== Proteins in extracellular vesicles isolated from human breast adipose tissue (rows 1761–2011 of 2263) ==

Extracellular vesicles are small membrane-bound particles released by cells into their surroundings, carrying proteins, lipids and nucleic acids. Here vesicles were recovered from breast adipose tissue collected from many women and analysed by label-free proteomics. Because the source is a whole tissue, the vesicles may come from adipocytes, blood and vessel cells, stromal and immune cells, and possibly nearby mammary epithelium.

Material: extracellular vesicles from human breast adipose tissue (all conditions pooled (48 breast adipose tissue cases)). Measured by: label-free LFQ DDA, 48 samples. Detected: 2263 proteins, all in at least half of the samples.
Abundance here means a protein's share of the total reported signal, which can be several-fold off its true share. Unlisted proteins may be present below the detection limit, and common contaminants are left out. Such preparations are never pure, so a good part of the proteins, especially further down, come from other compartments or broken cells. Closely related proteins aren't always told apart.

1761. CDK5 [Q00535] | 9.6 ppm, found in 38 of 48
1762. CCAR2 [Q8N163] | 9.5 ppm, found in 43 of 48
1763. OAS3 [Q9Y6K5] | 9.5 ppm, found in 42 of 48
1764. EML4 [Q9HC35] | 9.5 ppm, found in 38 of 48
1765. SEC11A [P67812] | 9.5 ppm, found in 37 of 48
1766. MON2 [Q7Z3U7] | 9.5 ppm, found in 46 of 48
1767. PALM2AKAP2 [Q9Y2D5] | 9.4 ppm, found in 42 of 48
1768. LSM6 [P62312] | 9.4 ppm, found in 36 of 48
1769. TOMM70 [O94826] | 9.4 ppm, found in 39 of 48
1770. HEBP2 [Q9Y5Z4] | 9.3 ppm, found in 43 of 48
1771. RCN1 [Q15293] | 9.3 ppm, found in 27 of 48
1772. ATP5PO [P48047] | 9.3 ppm, found in 45 of 48
1773. HPGDS [O60760] | 9.3 ppm, found in 41 of 48
1774. FSTL1 [Q12841] | 9.2 ppm, found in 46 of 48
1775. PLEK [P08567] | 9.2 ppm, found in 29 of 48
1776. LTA4H [P09960] | 9.2 ppm, found in 41 of 48
1777. STIP1 [P31948] | 9.2 ppm, found in 41 of 48
1778. PICALM [Q13492] | 9.2 ppm, found in 38 of 48
1779. STX11 [O75558] | 9.1 ppm, found in 41 of 48
1780. GSDMD [P57764] | 9.1 ppm, found in 29 of 48
1781. RPL34 [P49207] | 9.1 ppm, found in 25 of 48
1782. RER1 [O15258] | 9.1 ppm, found in 36 of 48
1783. LRRC47 [Q8N1G4] | 9.1 ppm, found in 44 of 48
1784. PDCD4 [Q53EL6] | 9.1 ppm, found in 30 of 48
1785. COPS8 [Q99627] | 9 ppm, found in 28 of 48
1786. LAMA2 [P24043] | 9 ppm, found in 45 of 48
1787. AZU1 [P20160] | 9 ppm, found in 35 of 48
1788. THEM6 [Q8WUY1] | 9 ppm, found in 46 of 48
1789. PSMD9 [O00233] | 9 ppm, found in 44 of 48
1790. S100A1 [P23297] | 9 ppm, found in 39 of 48
1791. FMNL1 [O95466] | 9 ppm, found in 45 of 48
1792. SNRNP40 [Q96DI7] | 9 ppm, found in 25 of 48
1793. RPS7 [P62081] | 8.9 ppm, found in 42 of 48
1794. TM9SF4 [Q92544] | 8.9 ppm, found in 40 of 48
1795. NCBP1 [Q09161] | 8.9 ppm, found in 42 of 48
1796. ADIRF [Q15847] | 8.9 ppm, found in 30 of 48
1797. PDE3B [Q13370] | 8.9 ppm, found in 30 of 48
1798. CRELD1 [Q96HD1] | 8.8 ppm, found in 41 of 48
1799. PIK3CB [P42338] | 8.8 ppm, found in 43 of 48
1800. TNS2 [Q63HR2] | 8.8 ppm, found in 39 of 48
1801. AP1M1 [Q9BXS5] | 8.8 ppm, found in 44 of 48
1802. COPG2 [Q9UBF2] | 8.8 ppm, found in 45 of 48
1803. ZMPSTE24 [O75844] | 8.8 ppm, found in 41 of 48
1804. COPS7A [Q9UBW8] | 8.8 ppm, found in 32 of 48
1805. SEC24D [O94855] | 8.8 ppm, found in 36 of 48
1806. TRIP6 [Q15654] | 8.7 ppm, found in 37 of 48
1807. UBE4B [O95155] | 8.7 ppm, found in 35 of 48
1808. SHMT2 [P34897] | 8.7 ppm, found in 32 of 48
1809. DIAPH1 [O60610] | 8.7 ppm, found in 42 of 48
1810. VPS41 [P49754] | 8.7 ppm, found in 33 of 48
1811. IFI16 [Q16666] | 8.7 ppm, found in 35 of 48
1812. MOGS [Q13724] | 8.6 ppm, found in 44 of 48
1813. CNTFR [P26992] | 8.6 ppm, found in 46 of 48
1814. SEC24C [P53992] | 8.6 ppm, found in 40 of 48
1815. LILRB5 [O75023] | 8.6 ppm, found in 42 of 48
1816. NAP1L4 [Q99733] | 8.6 ppm, found in 43 of 48
1817. BCAM [P50895] | 8.5 ppm, found in 44 of 48
1818. PPAT [Q06203] | 8.5 ppm, found in 38 of 48
1819. SYNE3 [Q6ZMZ3] | 8.5 ppm, found in 41 of 48
1820. ATP2A3 [Q93084] | 8.4 ppm, found in 34 of 48
1821. SLC27A3 [Q5K4L6] | 8.4 ppm, found in 37 of 48
1822. PPP2R2D [Q66LE6] | 8.4 ppm, found in 38 of 48
1823. AEBP1 [Q8IUX7] | 8.4 ppm, found in 32 of 48
1824. EZR [P15311] | 8.4 ppm, found in 40 of 48
1825. SRR [Q9GZT4] | 8.3 ppm, found in 44 of 48
1826. F5 [P12259] | 8.3 ppm, found in 27 of 48
1827. ZW10 [O43264] | 8.3 ppm, found in 46 of 48
1828. PEPD [P12955] | 8.2 ppm, found in 38 of 48
1829. CHMP6 [Q96FZ7] | 8.2 ppm, found in 35 of 48
1830. RIPK1 [Q13546] | 8.2 ppm, found in 43 of 48
1831. FCGBP [Q9Y6R7] | 8.2 ppm, found in 43 of 48
1832. NEGR1 [Q7Z3B1] | 8.1 ppm, found in 26 of 48
1833. AHNAK2 [Q8IVF2] | 8.1 ppm, found in 41 of 48
1834. SEC61A1/SEC61A2 [P61619] | 8.1 ppm, found in 33 of 48
1835. BST2 [Q10589] | 8.1 ppm, found in 38 of 48
1836. VPS45 [Q9NRW7] | 8.1 ppm, found in 44 of 48
1837. MFAP2 [P55001] | 8 ppm, found in 32 of 48
1838. JAM3 [Q9BX67] | 8 ppm, found in 39 of 48
1839. YARS1 [P54577] | 8 ppm, found in 35 of 48
1840. PHLDA3 [Q9Y5J5] | 8 ppm, found in 42 of 48
1841. SEC62 [Q99442] | 8 ppm, found in 41 of 48
1842. USP47 [Q96K76] | 7.9 ppm, found in 41 of 48
1843. RPL19 [P84098] | 7.9 ppm, found in 28 of 48
1844. SMARCA5 [O60264] | 7.9 ppm, found in 37 of 48
1845. ATG16L1 [Q676U5] | 7.9 ppm, found in 28 of 48
1846. COMMD2 [Q86X83] | 7.8 ppm, found in 41 of 48
1847. LRRC57 [Q8N9N7] | 7.8 ppm, found in 42 of 48
1848. SUCLG2 [Q96I99] | 7.8 ppm, found in 36 of 48
1849. SLC27A1 [Q6PCB7] | 7.8 ppm, found in 28 of 48
1850. CARHSP1 [Q9Y2V2] | 7.8 ppm, found in 30 of 48
1851. RELA [Q04206] | 7.8 ppm, found in 30 of 48
1852. PFAS [O15067] | 7.8 ppm, found in 40 of 48
1853. TMEM33 [P57088] | 7.8 ppm, found in 36 of 48
1854. SF3B6 [Q9Y3B4] | 7.8 ppm, found in 36 of 48
1855. VTA1 [Q9NP79] | 7.7 ppm, found in 39 of 48
1856. USP4 [Q13107] | 7.7 ppm, found in 28 of 48
1857. TMSB10 [P63313] | 7.7 ppm, found in 34 of 48
1858. GID8 [Q9NWU2] | 7.7 ppm, found in 40 of 48
1859. ADSS2 [P30520] | 7.7 ppm, found in 32 of 48
1860. DKC1 [O60832] | 7.6 ppm, found in 41 of 48
1861. CD46 [P15529] | 7.6 ppm, found in 38 of 48
1862. APOBEC3C [Q9NRW3] | 7.6 ppm, found in 39 of 48
1863. PSMG2 [Q969U7] | 7.6 ppm, found in 34 of 48
1864. IFIT5 [Q13325] | 7.5 ppm, found in 37 of 48
1865. KIFBP [Q96EK5] | 7.5 ppm, found in 30 of 48
1866. PRDX3 [P30048] | 7.5 ppm, found in 39 of 48
1867. ABCA6 [Q8N139] | 7.5 ppm, found in 38 of 48
1868. ILF2 [Q12905] | 7.5 ppm, found in 47 of 48
1869. VWA1 [Q6PCB0] | 7.5 ppm, found in 43 of 48
1870. PBXIP1 [Q96AQ6] | 7.5 ppm, found in 35 of 48
1871. UBXN1 [Q04323] | 7.5 ppm, found in 45 of 48
1872. COG5 [Q9UP83] | 7.5 ppm, found in 34 of 48
1873. ACAT2 [Q9BWD1] | 7.5 ppm, found in 42 of 48
1874. DUSP3 [P51452] | 7.4 ppm, found in 32 of 48
1875. COX5A [P20674] | 7.4 ppm, found in 29 of 48
1876. NOMO2/NOMO1/NOMO3 [Q5JPE7] | 7.4 ppm, found in 41 of 48
1877. STK4 [Q13043] | 7.4 ppm, found in 39 of 48
1878. CAMK1 [Q14012] | 7.4 ppm, found in 42 of 48
1879. TMX3 [Q96JJ7] | 7.4 ppm, found in 29 of 48
1880. KHDRBS1 [Q07666] | 7.4 ppm, found in 36 of 48
1881. COMMD1 [Q8N668] | 7.4 ppm, found in 46 of 48
1882. RRM1 [P23921] | 7.4 ppm, found in 33 of 48
1883. METAP1 [P53582] | 7.4 ppm, found in 37 of 48
1884. BTD [P43251] | 7.4 ppm, found in 39 of 48
1885. ERLIN1 [O75477] | 7.3 ppm, found in 33 of 48
1886. GMFG [O60234] | 7.3 ppm, found in 30 of 48
1887. PARP10 [Q53GL7] | 7.3 ppm, found in 39 of 48
1888. THG1L [Q9NWX6] | 7.3 ppm, found in 36 of 48
1889. RETREG3 [Q86VR2] | 7.3 ppm, found in 47 of 48
1890. HEBP1 [Q9NRV9] | 7.2 ppm, found in 31 of 48
1891. LAMTOR2 [Q9Y2Q5] | 7.2 ppm, found in 40 of 48
1892. VTI1B [Q9UEU0] | 7.2 ppm, found in 28 of 48
1893. CRLF3 [Q8IUI8] | 7.2 ppm, found in 46 of 48
1894. PCNA [P12004] | 7.2 ppm, found in 42 of 48
1895. UFM1 [P61960] | 7.2 ppm, found in 42 of 48
1896. SUCLG1 [P53597] | 7.2 ppm, found in 27 of 48
1897. ETHE1 [O95571] | 7.2 ppm, found in 34 of 48
1898. TGFB1I1 [O43294] | 7.2 ppm, found in 33 of 48
1899. SDHB [P21912] | 7.1 ppm, found in 35 of 48
1900. DCPS [Q96C86] | 7.1 ppm, found in 37 of 48
1901. STK24 [Q9Y6E0] | 7.1 ppm, found in 35 of 48
1902. CRYBG1 [Q9Y4K1] | 7.1 ppm, found in 39 of 48
1903. TPT1 [P13693] | 7.1 ppm, found in 47 of 48
1904. FIS1 [Q9Y3D6] | 7.1 ppm, found in 46 of 48
1905. IFIT3 [O14879] | 7 ppm, found in 41 of 48
1906. EMP3 [P54852] | 7 ppm, found in 32 of 48
1907. SSR1 [P43307] | 7 ppm, found in 28 of 48
1908. DHRS4/DHRS4L2 [Q9BTZ2] | 7 ppm, found in 36 of 48
1909. MTR [Q99707] | 6.9 ppm, found in 40 of 48
1910. POLR2C [P19387] | 6.9 ppm, found in 45 of 48
1911. DYNC2H1 [Q8NCM8] | 6.9 ppm, found in 27 of 48
1912. IMPACT [Q9P2X3] | 6.9 ppm, found in 39 of 48
1913. SMAD3/SMAD9/SMAD2 [P84022] | 6.8 ppm, found in 42 of 48
1914. WNK1 [Q9H4A3] | 6.8 ppm, found in 32 of 48
1915. ELANE [P08246] | 6.8 ppm, found in 40 of 48
1916. CTIF [O43310] | 6.8 ppm, found in 35 of 48
1917. PRPF31 [Q8WWY3] | 6.8 ppm, found in 42 of 48
1918. NDUFV1 [P49821] | 6.8 ppm, found in 43 of 48
1919. TPPP3 [Q9BW30] | 6.8 ppm, found in 27 of 48
1920. PAICS [P22234] | 6.8 ppm, found in 38 of 48
1921. GPT [P24298] | 6.8 ppm, found in 42 of 48
1922. SRPRB [Q9Y5M8] | 6.8 ppm, found in 32 of 48
1923. DMBT1 [Q9UGM3] | 6.8 ppm, found in 31 of 48
1924. SQOR [Q9Y6N5] | 6.7 ppm, found in 35 of 48
1925. PPME1 [Q9Y570] | 6.7 ppm, found in 41 of 48
1926. FAM91A1 [Q658Y4] | 6.7 ppm, found in 39 of 48
1927. TMOD3 [Q9NYL9] | 6.7 ppm, found in 34 of 48
1928. LGALS9/LGALS9B/LGALS9C [O00182] | 6.7 ppm, found in 40 of 48
1929. RPA3 [P35244] | 6.7 ppm, found in 30 of 48
1930. EIF2S2 [P20042] | 6.7 ppm, found in 44 of 48
1931. SYNCRIP [O60506] | 6.6 ppm, found in 44 of 48
1932. CHMP4B [Q9H444] | 6.6 ppm, found in 28 of 48
1933. XPO4 [Q9C0E2] | 6.6 ppm, found in 33 of 48
1934. BRCC3 [P46736] | 6.6 ppm, found in 29 of 48
1935. EIF5B [O60841] | 6.5 ppm, found in 32 of 48
1936. SCPEP1 [Q9HB40] | 6.5 ppm, found in 42 of 48
1937. ARAF [P10398] | 6.5 ppm, found in 35 of 48
1938. MTX3 [Q5HYI7] | 6.5 ppm, found in 33 of 48
1939. KIF13B [Q9NQT8] | 6.5 ppm, found in 46 of 48
1940. MPZL1 [O95297] | 6.5 ppm, found in 37 of 48
1941. WDR44 [Q5JSH3] | 6.5 ppm, found in 24 of 48
1942. HGH1 [Q9BTY7] | 6.5 ppm, found in 40 of 48
1943. MMP2 [P08253] | 6.5 ppm, found in 44 of 48
1944. RASA3 [Q14644] | 6.4 ppm, found in 39 of 48
1945. AGO2 [Q9UKV8] | 6.4 ppm, found in 42 of 48
1946. ELMO2 [Q96JJ3] | 6.4 ppm, found in 41 of 48
1947. YOD1 [Q5VVQ6] | 6.4 ppm, found in 34 of 48
1948. RPS21 [P63220] | 6.4 ppm, found in 36 of 48
1949. HM13 [Q8TCT9] | 6.4 ppm, found in 27 of 48
1950. KEL [P23276] | 6.4 ppm, found in 30 of 48
1951. RP2 [O75695] | 6.4 ppm, found in 40 of 48
1952. COG4 [Q9H9E3] | 6.4 ppm, found in 32 of 48
1953. DCUN1D3 [Q8IWE4] | 6.3 ppm, found in 31 of 48
1954. COX5B [P10606] | 6.3 ppm, found in 28 of 48
1955. TMX1 [Q9H3N1] | 6.3 ppm, found in 32 of 48
1956. WDFY2 [Q96P53] | 6.3 ppm, found in 26 of 48
1957. EXOC3 [O60645] | 6.2 ppm, found in 36 of 48
1958. DENND4C [Q5VZ89] | 6.2 ppm, found in 39 of 48
1959. SLPI [P03973] | 6.2 ppm, found in 32 of 48
1960. NUDT2 [P50583] | 6.2 ppm, found in 37 of 48
1961. NF1 [P21359] | 6.1 ppm, found in 30 of 48
1962. COMMD4 [Q9H0A8] | 6.1 ppm, found in 35 of 48
1963. SERINC1 [Q9NRX5] | 6 ppm, found in 28 of 48
1964. PLIN5 [Q00G26] | 6 ppm, found in 36 of 48
1965. TBCB [Q99426] | 6 ppm, found in 46 of 48
1966. PSMB8 [P28062] | 6 ppm, found in 28 of 48
1967. POLR2A [P24928] | 6 ppm, found in 42 of 48
1968. PLSCR3 [Q9NRY6] | 6 ppm, found in 38 of 48
1969. CD163L1 [Q9NR16] | 6 ppm, found in 29 of 48
1970. PPP6R1 [Q9UPN7] | 6 ppm, found in 28 of 48
1971. SQSTM1 [Q13501] | 6 ppm, found in 34 of 48
1972. SNRPD3 [P62318] | 5.9 ppm, found in 29 of 48
1973. ATP5MG [O75964] | 5.9 ppm, found in 33 of 48
1974. PPCS [Q9HAB8] | 5.9 ppm, found in 29 of 48
1975. ATP2B1/ATP2B2 [P20020] | 5.9 ppm, found in 35 of 48
1976. CLC [Q05315] | 5.9 ppm, found in 42 of 48
1977. KPNA4 [O00629] | 5.9 ppm, found in 29 of 48
1978. ROCK2 [O75116] | 5.8 ppm, found in 29 of 48
1979. HMGB1/HMGB1P1 [P09429] | 5.8 ppm, found in 25 of 48
1980. DNAJC5 [Q9H3Z4] | 5.8 ppm, found in 28 of 48
1981. ADAMTS4 [O75173] | 5.7 ppm, found in 35 of 48
1982. RAB3D [O95716] | 5.7 ppm, found in 30 of 48
1983. PTPA [Q15257] | 5.7 ppm, found in 32 of 48
1984. WFS1 [O76024] | 5.7 ppm, found in 33 of 48
1985. ABHD10 [Q9NUJ1] | 5.6 ppm, found in 37 of 48
1986. BIN1 [O00499] | 5.6 ppm, found in 37 of 48
1987. AIDA [Q96BJ3] | 5.6 ppm, found in 37 of 48
1988. IGLV3-21 [P80748] | 5.6 ppm, found in 31 of 48
1989. FHIP2A [Q5W0V3] | 5.6 ppm, found in 37 of 48
1990. PSMB9 [P28065] | 5.6 ppm, found in 36 of 48
1991. TMEM119 [Q4V9L6] | 5.6 ppm, found in 24 of 48
1992. VAV1 [P15498] | 5.6 ppm, found in 35 of 48
1993. CAMK2G [Q13555] | 5.5 ppm, found in 44 of 48
1994. ITCH [Q96J02] | 5.5 ppm, found in 40 of 48
1995. SLC25A5 [P05141] | 5.5 ppm, found in 25 of 48
1996. PTPN23 [Q9H3S7] | 5.5 ppm, found in 34 of 48
1997. CRBN [Q96SW2] | 5.5 ppm, found in 39 of 48
1998. TRMT112 [Q9UI30] | 5.5 ppm, found in 32 of 48
1999. TRAF6 [Q9Y4K3] | 5.5 ppm, found in 36 of 48
2000. SEPTIN6 [Q14141] | 5.5 ppm, found in 36 of 48
2001. NDUFS3 [O75489] | 5.4 ppm, found in 35 of 48
2002. TM7SF2 [O76062] | 5.4 ppm, found in 31 of 48
2003. USP7 [Q93009] | 5.4 ppm, found in 35 of 48
2004. MGP [P08493] | 5.4 ppm, found in 31 of 48
2005. PTPRM [P28827] | 5.4 ppm, found in 28 of 48
2006. MAMDC2 [Q7Z304] | 5.3 ppm, found in 32 of 48
2007. PF4/PF4V1 [P02776] | 5.3 ppm, found in 30 of 48
2008. OGDH [Q02218] | 5.3 ppm, found in 43 of 48
2009. NGLY1 [Q96IV0] | 5.3 ppm, found in 30 of 48
2010. PRPSAP2 [O60256] | 5.3 ppm, found in 38 of 48
2011. TRAPPC10 [P48553] | 5.3 ppm, found in 37 of 48